## Putative Na(+)/H(+) antiporter YjbQ (cpaA) in Bacillus subtilis

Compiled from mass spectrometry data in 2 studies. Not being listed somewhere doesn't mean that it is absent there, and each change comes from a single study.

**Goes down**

* 3% ethanol (60 min) vs untreated, in Bacillus subtilis PY79 wild-type cells: quantified only in WT untreated (n=3)
* 3% ethanol (60 min) vs untreated, in stressosome deletion strain, in Bacillus subtilis PY79 cells with clean deletion of rsbRA-rsbS and all other stressosome components: quantified only in Deletion untreated (n=3)
* 20 h vs 8 h of biofilm growth, in pellicle biofilm of Bacillus subtilis NCIB 3610: 5.6× (n=3)
* 32 h vs 8 h of biofilm growth, in pellicle biofilm of Bacillus subtilis NCIB 3610: 4.3× (n=3)